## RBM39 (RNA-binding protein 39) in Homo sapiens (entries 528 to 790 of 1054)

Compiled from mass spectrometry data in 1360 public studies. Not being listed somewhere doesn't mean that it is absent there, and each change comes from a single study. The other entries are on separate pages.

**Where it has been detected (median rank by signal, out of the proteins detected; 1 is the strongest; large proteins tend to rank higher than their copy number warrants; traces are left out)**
• small intestine epithelium — #500 of 890 (1 study)
• SK-OV-3 cells — #1000 of 3900 (5 studies, 570 to 1200)
• metastatic pancreatic ductal adenocarcinoma tumor — #1400 of 7000 (1 study)
• iPSC-derived myoblasts — #1300 of 5700 (1 study)
• mesenchymal stem cells — #1200 of 4800 (4 studies, 540 to 1700)
• osteoblasts — #1400 of 7100 (1 study)
• SK-N-SH cells — #980 of 3300 (1 study)
• intestinal epithelial cell monolayers — #1300 of 5500 (1 study)
• patient-derived tumoroids — #1400 of 6600 (1 study)
• PL45 cells — #850 of 2500 (1 study)
• H4 neuroglioma cells — #1000 of 3500 (1 study)
• endothelial cells — #1100 of 4300 (1 study)
• intrahepatic cholangiocarcinoma cell lines — #880 of 2700 (1 study)
• intestine — #870 of 2600 (1 study)
• 2102Ep cells — #970 of 3200 (1 study)
• MDA-MB-231-LM2 cells — #1300 of 5600 (1 study)
• SK-HEP-1 cells — #1000 of 3600 (1 study)
• MFM223 and MDA-MB-231 cells — #1400 of 6900 (1 study)
• HFF-1 cells (Homo sapiens with Human betaherpesvirus 5) — #1200 of 5100 (1 study)
• gastric tumor tissue — #670 of 1500 (1 study)
• Caki-1 cells — #720 of 1700 (2 studies)
• umbilical vein endothelial cells — #1300 of 5400 (5 studies, 650 to 1600)
• keratinocytes — #1100 of 4000 (5 studies, 730 to 2100)
• T47D cells — #1100 of 4300 (8 studies, middle half 920 to 1400)
• trophectoderm stem cells — #960 of 3000 (1 study)
• iPSC-derived cortical neurons — #1300 of 5500 (2 studies, 690 to 1900)
• OKF6/TERT1 cells — #1100 of 4100 (1 study)
• AC16 cells (Homo sapiens with Severe acute respiratory syndrome coronavirus 2) — #1200 of 4400 (1 study)
• breast — #900 of 2600 (5 studies, 710 to 1800)
• endothelial colony forming cells — #1600 of 8300 (1 study)
• SNU-423 cells — #1400 of 6600 (1 study)
• head and neck squamous cell carcinoma tumor — #1700 of 9200 (1 study)
• midbrain organoids — #1200 of 4400 (2 studies, 820 to 1500)
• THP-1 cells (Homo sapiens with Mycobacterium marinum) — #980 of 3100 (1 study)
• esophageal epithelium — #880 of 2500 (1 study)
• BEAS-2B cells — #1300 of 5100 (2 studies, 860 to 1700)
• pancreas — #1100 of 3600 (6 studies, 560 to 1700)
• HGEK-16 gingival keratinocytes (Homo sapiens with Aggregatibacter actinomycetemcomitans) — #1000 of 3300 (1 study)
• C-33 A cells — #660 of 1400 (1 study)
• epidermis — #890 of 2400 (2 studies, 660 to 1100)
• endometrial organoids — #580 of 1100 (1 study)
• 786-O cells — #720 of 1600 (1 study)
• HEK293T cells (Homo sapiens with Severe acute respiratory syndrome coronavirus 2) — #1300 of 5200 (1 study)
• retina — #1200 of 4100 (2 studies, 880 to 1400)
• UPMM3 cells — #1000 of 3200 (1 study)
• HCC1937 cells — #1200 of 4100 (1 study)
• placenta barrier model — #1500 of 7000 (1 study)
• MRC-5 cells — #1200 of 4700 (2 studies, 1200 to 1300)
• NCI-H838 cells — #1000 of 3100 (1 study)
• choroid plexus organoids — #1400 of 6300 (1 study)
• lung — #1200 of 4000 (8 studies, middle half 970 to 1600)
• monocyte-derived macrophages — #1400 of 5700 (7 studies, 1100 to 2000)
• limbal epithelial stem cells — #1200 of 4100 (1 study)
• meningioma — #600 of 1100 (1 study)
• RERF-LC-KJ cells — #1000 of 3300 (1 study)
• THP-1 macrophages (Homo sapiens with Vaccinia virus) — #1600 of 7200 (1 study)
• SiHa cells — #700 of 1400 (1 study)
• retinal pigment epithelium — #1600 of 7100 (1 study)
• SUIT-2 cells — #920 of 2500 (1 study)
• skin-derived mast cells — #1200 of 4100 (1 study)
• iPSC-derived midbrain dopaminergic neurons — #1500 of 6800 (2 studies, 1200 to 1800)
• Hs 766T cells — #970 of 2700 (1 study)
• cortical organoids — #1300 of 4900 (4 studies, 700 to 1500)
• QH cells — #1100 of 3500 (1 study)
• low-density neutrophils — #1100 of 3200 (1 study)
• cerebellum — #1100 of 3700 (3 studies, 1100 to 1300)
• KGN cells — #1200 of 4100 (3 studies, 1200 to 1300)
• HK-2 cells (Homo sapiens with Severe acute respiratory syndrome coronavirus 2) — #1200 of 4300 (1 study)
• HEK293T cells (Homo sapiens with Human immunodeficiency virus 2) — #540 of 820 (1 study)
• ARPE-19 cells — #1500 of 6600 (2 studies, 1500 to 1600)
• pancreatic tumor — #1600 of 7600 (3 studies, 1300 to 1700)
• pancreatic islets — #1300 of 4700 (3 studies, 550 to 1600)
• bile duct — #1300 of 4600 (1 study)
• OMM2.5 cells — #1100 of 3400 (1 study)
• ChiPS4 cells — #1200 of 3900 (1 study)
• kidney tubular epithelial cells — #1800 of 9200 (1 study)
• induced hepatocytes — #1500 of 5900 (1 study)
• colorectal tumor — #1200 of 4000 (5 studies, 700 to 1800)
• UPMM2 cells — #1100 of 3000 (1 study)
• cortical neurons — #910 of 2200 (1 study)
• hTERT-BJ-5ta fibroblasts — #940 of 2300 (1 study)
• LN-18 cells — #930 of 2300 (1 study)
• urinary bladder — #1300 of 4600 (1 study)
• OCI cells — #1100 of 2900 (1 study)
• lentoid bodies — #1800 of 8700 (1 study)
• luminal progenitor cells — #1500 of 5800 (1 study)
• teratoma — #1200 of 3400 (1 study)
• colon goblet cells — #1600 of 6800 (1 study)
• Huh7 cells (Homo sapiens with Poliovirus) — #850 of 1800 (1 study)
• ReN-derived astrocytes — #960 of 2300 (1 study)
• lung airway cells — #770 of 1500 (1 study)
• colon organoids — #1200 of 3300 (3 studies, 690 to 1400)
• SK-N-SH cells (Homo sapiens with Severe acute respiratory syndrome coronavirus 2) — #1400 of 4600 (1 study)
• gingival fibroblasts (Homo sapiens with Human alphaherpesvirus 1) — #1500 of 5200 (1 study)
• hepatic stellate cells — #1600 of 6400 (1 study)
• SNU-387 cells — #1600 of 6300 (2 studies, 1100 to 2200)
• LGG275 astrocytoma cells — #1500 of 5300 (1 study)
• rectal cancer — #1300 of 4000 (1 study)
• H1944 cells — #1100 of 2700 (1 study)
• skeletal muscle organoids — #620 of 920 (1 study)
• iPSC-derived astrocytes (Homo sapiens with JC polyomavirus) — #1800 of 7600 (1 study)
• placental villi (Homo sapiens with Zika virus) — #1200 of 3200 (1 study)
• kidney — #1300 of 3900 (5 studies, 960 to 2100)
• A549-ACE2 cells (Homo sapiens with Severe acute respiratory syndrome-related coronavirus) — #1600 of 5700 (1 study)
• dermal fibroblasts — #1600 of 5700 (9 studies, middle half 1200 to 1900)
• prostate — #1000 of 2500 (3 studies, 860 to 1400)
• honeycomb cyst airway — #1200 of 3500 (1 study)
• adrenal gland — #1700 of 6300 (3 studies, 1100 to 1900)
• iPSC-derived macrophages — #1400 of 4500 (4 studies, 1100 to 2000)
• lung tumor — #1400 of 4700 (5 studies, 1000 to 2700)
• pancreatic duct-like organoids — #1500 of 5200 (2 studies, 1200 to 1800)
• hTERT RPE-1 cells — #1800 of 7100 (3 studies, 1100 to 1900)
• HCCLM3 cells — #1600 of 5800 (1 study)
• bone marrow mesenchymal progenitor cells — #1300 of 3500 (1 study)
• H1975 cells — #1200 of 3000 (1 study)
• epithelial cells — #1200 of 2900 (1 study)
• BT12 cells — #1100 of 2400 (1 study)
• placental villi — #1200 of 3200 (1 study)
• adipose-derived stem cells — #1200 of 3100 (1 study)
• skin fibroblasts — #1400 of 3900 (8 studies, middle half 1300 to 1500)
• blood neutrophils — #1400 of 3800 (9 studies, middle half 1100 to 1500)
• small airway — #1100 of 2600 (1 study)
• melanoma tumor — #1200 of 2700 (1 study)
• SGBS preadipocytes — #1100 of 2600 (1 study)
• gastric tumor stroma — #880 of 1500 (1 study)
• nasal epithelium ALI culture — #1500 of 4300 (1 study)
• primary hepatocytes — #1700 of 5400 (2 studies, 1300 to 2100)
• bronchial epithelial cells — #1400 of 3600 (2 studies, 820 to 1900)
• differentiated neural progenitor cells — #1700 of 5900 (1 study)
• mature scar — #850 of 1400 (1 study)
• duodenum — #830 of 1300 (2 studies, 660 to 1000)
• oral squamous cell carcinoma tissue — #940 of 1700 (1 study)
• nasal epithelium ALI culture (Homo sapiens with Severe acute respiratory syndrome coronavirus 2) — #1500 of 4300 (1 study)
• UMRC-2 cells — #1100 of 2400 (1 study)
• pancreatic ductal adenocarcinoma cells — #870 of 1400 (1 study)
• H292 cells — #940 of 1700 (1 study)
• dental pulp stem cells — #1500 of 4400 (1 study)
• differentiated neurons — #1300 of 3200 (1 study)
• colon — #1500 of 4400 (7 studies, 1000 to 2000)
• coronary artery endothelial cells — #1400 of 3900 (4 studies, 1200 to 1700)
• kidney tubules — #1600 of 5000 (1 study)
• mature monocyte-derived dendritic cells (Homo sapiens with human herpesvirus 2) — #1400 of 3800 (1 study)
• Tig120 fibroblasts — #1400 of 3500 (1 study)
• MKN45 cells — #1200 of 2400 (1 study)
• iPSC-derived skeletal muscle cells — #800 of 1200 (1 study)
• dermis — #1200 of 2500 (2 studies, 1100 to 1300)
• RMG-1 cells — #1200 of 2500 (1 study)
• monocytes (Homo sapiens with Zika virus) — #1300 of 2800 (1 study)
• HFF-1 cells — #1600 of 4700 (4 studies, 1200 to 2700)
• mature monocyte-derived dendritic cells — #1500 of 3800 (1 study)
• neutrophils — #1300 of 3100 (4 studies, 1000 to 2000)
• skin — #1400 of 3600 (8 studies, middle half 1200 to 1600)
• monocyte-derived mature dendritic cells (Homo sapiens with Human alphaherpesvirus 2) — #1500 of 3900 (1 study)
• monocytes — #1300 of 2900 (4 studies, 780 to 1500)
• lung alveoli — #990 of 1700 (1 study)
• CFPAC-1 cells — #1100 of 2300 (1 study)
• air-liquid interface bronchial epithelial cultures (Homo sapiens with Rhinovirus C) — #1100 of 1900 (1 study)
• white matter — #1700 of 5200 (2 studies, 1500 to 2000)
• cardiac fibroblasts — #1400 of 3200 (2 studies, 1300 to 1400)
• SUIT-2.028 cells — #1000 of 1700 (1 study)
• brain — #1700 of 4900 (4 studies, 1100 to 3200)
• myotubes — #1200 of 2500 (3 studies, 980 to 1600)
• HepaRG cells — #1200 of 2300 (2 studies, 900 to 1500)
• soleus muscle — #1700 of 4700 (2 studies, 1200 to 2200)
• bronchoalveolar lavage fluid — #1700 of 4600 (1 study)
• macrophages — #1500 of 3600 (2 studies, 870 to 2100)
• prostate tumor xenograft — #960 of 1500 (1 study)
• synovial fibroblasts — #1900 of 6000 (1 study)
• colon mucosa — #1500 of 3700 (4 studies, 1300 to 1800)
• HFF-1 cells (Homo sapiens with Monkeypox virus) — #1400 of 3000 (1 study)
• amniotic fluid cells — #1300 of 2700 (1 study)
• adipose tissue mast cells — #1400 of 3000 (1 study)
• paraganglioma — #1500 of 3500 (1 study)
• placenta — #1300 of 2500 (1 study)
• bone marrow mesenchymal stromal cells — #1800 of 4800 (2 studies, 1700 to 1800)
• valve interstitial cells — #2200 of 7600 (1 study)
• lung adenocarcinoma cells — #2100 of 7100 (2 studies, 2000 to 2300)
• RCC4 cells — #2000 of 6300 (1 study)
• monocyte-derived mature dendritic cells — #1600 of 3900 (1 study)
• WI-38 cells — #1300 of 2500 (1 study)
• mature monocyte-derived dendritic cells (Homo sapiens with human herpesvirus 1) — #1600 of 3800 (1 study)
• liver — #1800 of 4800 (16 studies, middle half 1600 to 2200)
• granulosa cells — #1600 of 4000 (4 studies, 1100 to 1700)
• monocyte-derived mature dendritic cells (Homo sapiens with Human alphaherpesvirus 1) — #1600 of 3900 (1 study)
• bronchial epithelial cells (Homo sapiens with Severe acute respiratory syndrome coronavirus 2) — #1900 of 5400 (1 study)
• H226 cells — #1500 of 3100 (1 study)
• metastatic tumor — #1200 of 2100 (1 study)
• ascending colon — #1300 of 2300 (1 study)
• internal thoracic artery endothelial cells — #1500 of 3000 (1 study)
• MDA-MB-436 cells — #1100 of 1600 (1 study)
• HFE145 cells — #1300 of 2400 (1 study)
• neuroepithelial stem cells — #1500 of 3200 (1 study)
• lung microvascular endothelial cells — #1800 of 4600 (1 study)
• cytotrophoblast progenitor cells — #1500 of 2900 (1 study)
• fibroblasts (Homo sapiens with Murine respirovirus) — #2300 of 7300 (1 study)
• myospheres — #1400 of 2500 (1 study)
• bronchial epithelial cells (Homo sapiens with Severe acute respiratory syndrome-related coronavirus) — #2000 of 5400 (1 study)
• iPSC-derived cardioids — #1900 of 4600 (1 study)
• skin mast cells — #1500 of 2900 (1 study)
• coronary artery smooth muscle cells — #1700 of 3600 (2 studies, 1300 to 2100)
• mesangial cells — #2300 of 6800 (1 study)
• exocrine pancreas parenchyma — #1400 of 2500 (1 study)
• microglia — #2400 of 7200 (1 study)
• LX-2 cells — #2400 of 7300 (2 studies, 930 to 3900)
• hepatocytes — #1800 of 3800 (6 studies, 1500 to 2200)
• adrenal medulla — #1400 of 2400 (1 study)
• myoblasts — #1500 of 2700 (2 studies, 1200 to 1800)
• thrombus — #1400 of 2300 (1 study)
• trigeminal ganglion — #1400 of 2300 (1 study)
• high-grade glioma — #1700 of 3500 (2 studies, 920 to 2500)
• ileum — #1700 of 3500 (1 study)
• craniopharyngioma — #1800 of 3600 (1 study)
• skeletal muscle fibers — #1500 of 2400 (1 study)
• epithelium overlying fibroblastic foci — #1500 of 2500 (1 study)
• skeletal muscle myotubes — #1800 of 3600 (1 study)
• brown adipocytes — #1700 of 3100 (1 study)
• heart — #1800 of 3600 (2 studies, 1300 to 2300)
• subcutaneous adipose tissue — #2100 of 4800 (2 studies, 1200 to 3000)
• CHME3 cells — #1900 of 3800 (1 study)
• HFF cells infected with parasites (Toxoplasma gondii with Homo sapiens) — #1900 of 4000 (1 study)
• circulating osteoprogenitor cells — #1600 of 2900 (1 study)
• frontal cortex — #2000 of 4100 (3 studies, 1900 to 2600)
• epidermis of skin equivalent — #1900 of 3700 (1 study)
• pancreatic β-like cell spheroids — #1500 of 2400 (1 study)
• sonicate fluid — #1700 of 2700 (1 study)
• thyroid — #1500 of 2200 (1 study)
• hepatocyte spheroids — #1800 of 3200 (3 studies, 1600 to 2100)
• alveolar type 2 epithelial cells — #1600 of 2600 (1 study)
• SU-DIPGXIII cells — #1700 of 2600 (1 study)
• stratum corneum — #1900 of 3500 (1 study)
• GSC456 glioblastoma stem cells — #2700 of 7000 (1 study)
• prefrontal cortex — #3000 of 8500 (1 study)
• foreskin fibroblasts — #1800 of 3000 (3 studies, 1400 to 2700)
• mitral valve — #1800 of 3000 (1 study)
• cerebral cortex — #2400 of 5500 (4 studies, 210 to 3500)
• iris — #1700 of 2800 (1 study)
• glomerulus — #1800 of 2900 (2 studies, 980 to 2600)
• middle temporal gyrus — #1900 of 3200 (1 study)
• myoblasts (Homo sapiens with Zika virus) — #1900 of 3300 (1 study)
• liver spheroids — #2600 of 5900 (1 study)
• sensorimotor cortex — #1900 of 3200 (1 study)
• heart left ventricle — #2500 of 5500 (3 studies, 1500 to 3400)
• skeletal muscle — #2300 of 4700 (3 studies, 2000 to 2800)
• nasal mucosa — #2100 of 4000 (1 study)
• podocytes — #1800 of 2900 (1 study)
• glioblastoma tumor — #1900 of 3100 (1 study)
• olfactory mucosa — #2000 of 3300 (1 study)
• SCC13 cells — #2300 of 4400 (1 study)
• anterior lens capsule — #2600 of 5500 (1 study)
• thoracic aorta — #2900 of 6800 (1 study)
• intracellular in epithelial cells (Pseudomonas aeruginosa with Homo sapiens) — #2300 of 4200 (1 study)
• right atrial appendage — #2200 of 3900 (1 study)
• occipital cortex — #2200 of 3800 (1 study)
• pancreatic cancer cell lines — #2100 of 3500 (1 study)
• femoral artery — #2200 of 3600 (1 study)
• bone marrow stromal stem cells — #2200 of 3700 (1 study)
• adipocytes — #2000 of 3000 (1 study)
• olfactory bulb — #2200 of 3300 (1 study)
• temporal lobe — #2300 of 3800 (1 study)
• pleura — #2800 of 5500 (1 study)
• mammary epithelial and breast cancer cell lines — #2500 of 4300 (1 study)
• entorhinal cortex — #2700 of 4800 (1 study)
• myocardium — #3000 of 6000 (1 study)